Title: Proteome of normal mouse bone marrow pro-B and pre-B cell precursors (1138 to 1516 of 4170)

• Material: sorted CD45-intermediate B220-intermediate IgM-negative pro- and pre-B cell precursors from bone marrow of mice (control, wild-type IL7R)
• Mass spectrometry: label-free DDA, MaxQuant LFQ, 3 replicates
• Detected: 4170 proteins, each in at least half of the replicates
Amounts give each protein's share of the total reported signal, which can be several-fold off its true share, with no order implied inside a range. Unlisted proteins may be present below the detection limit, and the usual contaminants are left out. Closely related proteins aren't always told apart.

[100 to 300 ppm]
• Acad9
• Acadvl
• Acot2
• Acta1
• Adnp
• Ago2
• Aip
• Akap8
• Anxa7
• Ap1b1
• Ap1g1
• Ap1m1
• Aqr
• Arhgap1
• Asrgl1
• Atad1
• Bcap31
• Bcas2
• Bcl7a
• Bop1
• Brd3
• Btf3l4
• Bzw2
• Casp8
• Cbfb
• Ccm2
• Cggbp1
• Chtop
• Clasp1
• Cnot9
• Commd2
• Cope
• Cops2
• Cops5
• Cpsf1
• Csnk2b
• Cstb
• Cybc1
• Ddx47
• Diaph1
• Dnajb1
• Dock10
• Dock11
• Dynll1
• Dynll2
• Edf1
• Eef2k
• Eefsec
• Ehd1
• Ehd4
• Eif1
• Eif4e
• Emd
• Exosc10
• Ezh2
• Faf2
• Flii
• Fn1
• Frg1
• Gatad2a
• Get3
• Gls
• Gps1
• Gsn
• Gtf2b
• H2-Ab1
• Hadh
• Hat1
• Hibadh
• Hk1
• Hpf1
• Hspa14
• Iars2
• Ints3
• Ipo9
• Iqgap2
• Irf2bp2
• Kdm1a
• Kif2a
• Kpna2
• Ktn1
• Limd2
• Lrrfip1
• Lsm4
• Lypla1
• Lzic
• Manf
• Map4k1
• Mical1
• Mob1a
• Mrpl12
• Myl11
• Mzb1
• Nampt
• Napa
• Nat10
• Ndufab1
• Ndufb10
• Necap2
• Nolc1
• Nop2
• Nucks1
• Nvl
• Opa1
• Papola
• Pdap1
• Pdcd11
• Pdcd5
• Pfdn2
• Pfkl
• Pgp
• Phf6
• Polr2c
• Ppp1cb
• Ppp1r8
• Pqbp1
• Prdx3
• Prkd2
• Psmb10
• Psmb7
• Pycr2
• Qdpr
• Rab21
• Rad50
• Rasgrp2
• Rbm22
• Rbm4/Rbm4b
• Rnaseh2a
• Rpl37a
• Sf3b5
• Sh3kbp1
• Slc25a12
• Slc25a4
• Smarcd1
• Snrpe
• Sp100
• Spast
• Srrm1
• Strn
• Sumo1
• Swap70
• Tapt1
• Tbc1d15
• Tbcd
• Tbl1x
• Thoc5
• Tia1
• Txndc5
• Ubxn1
• Usp4
• Vasp
• Vps4b
• Was
• Wasf2
• Wbp11
• Wdr82
• Xab2
• Ykt6
• Zc3hav1
• Zfr

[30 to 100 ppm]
• Aaas
• Acaca
• Acads
• Acp1
• Acyp1
• Add1
• Afg2a
• Agk
• Ahctf1
• Aldh16a1
• Ap2m1
• Apbb1ip
• Apeh
• Aprt
• Arf6
• Arfgef2
• Arhgef6
• Arih1
• Arl8b
• Atl3
• Atp1b1
• Atxn10
• Bod1l
• Brd2
• Capg
• Cbr1
• Cd38
• Cdc40
• Cdk6
• Chaf1b
• Chd1
• Chmp4b
• Chp1
• Cisd1
• Cnot2
• Copg2
• Cops3
• Cops6
• Copz1
• Creb1
• Cstf1
• Cstf3
• Ctdp1
• Cul2
• Cul3
• Ddah2
• Ddx18
• Dhrs4
• Dhx36
• Dnajc10
• Dnpep
• Dync1i2
• Dync1li1
• Echs1
• Efhd2
• Elf1
• Elp1
• Emg1
• Eps15l1
• Ercc6l
• Fam50a
• Far1
• Fip1l1
• Fkbp2
• Fkbp5
• Fkbp8
• Fli1
• G3bp2
• Gapvd1
• Gar1
• Gfus
• Glrx
• Gmfb
• Gnai3
• Gpx4
• Gtf2f1
• H2bu2/H2bc26/H2bc21
• Hdac2
• Herc4
• Hip1r
• Hm13
• Hmgcl
• Hvcn1
• Isoc1
• Kif11
• Lancl2
• Larp1
• Lasp1
• Lman1
• Lrrc40
• Lsm14a
• Lsm3
• Lsm6
• Lypla2
• M6pr
• Mad2l1
• Mapk14
• Mat2b
• Mri1
• Mrto4
• Mtch2
• Mtdh
• Mycbp
• Naa10
• Ncoa5
• Ndufa12
• Ndufa13
• Ndufa6
• Ndufs6
• Ndufv2
• Neil1
• Nhp2
• Npm3
• Nt5c
• Nub1
• Nup107
• Nup37
• Nup54
• Nup62
• Pbk
• Pde12
• Pes1
• Pfkp
• Phf2
• Phip
• Plec
• Plpbp
• Pmpca
• Por
• Ppp1r12a
• Ppp4r2
• Ppp4r3a
• Ppp5c
• Ppwd1
• Prkacb
• Prp4k
• Psmb9
• Psme4
• Ptk2b
• Pum3
• Pym1
• Rab18
• Rab1a
• Rab43
• Rab8a
• Rae1
• Rap1b
• Rasa3
• Rbm10
• Rbm26
• Ripk3
• Rnaseh2b
• Rnf40
• Rnpep
• Rpl39
• Rps27l
• Rtn4
• Runx1
• Sacm1l
• Samm50
• Sap18
• Scfd1
• Sec61a1
• Sec63
• Sf3b4
• Sgta
• Slamf7
• Slc16a1
• Slc1a5
• Slc25a11
• Sltm
• Snx1
• Sp110
• Spcs2
• Srp54
• Srprb
• Srsf4
• Ssr1
• Stat3
• Stat5a
• Stk38
• Stt3a
• Stxbp2
• Suclg2
• Suz12
• Tap1
• Tecr
• Tfam
• Timm44
• Tm9sf2
• Tma7
• Tmsb4x
• Tomm22
• Tomm40
• Tra2a
• Trnt1
• Trrap
• Tsfm
• Tut4
• Txnrd1
• Ubr5
• Uqcrh
• Urod
• Usp15
• Vcl
• Vps26a
• Vwa5a
• Wdr12
• Wdr43
• Wdr77
• Wipf1
• Xpnpep1
• Xpo5
• Yy1
• Zc3h15
• Zcchc8
• Znf22
• Znf638
• Znf706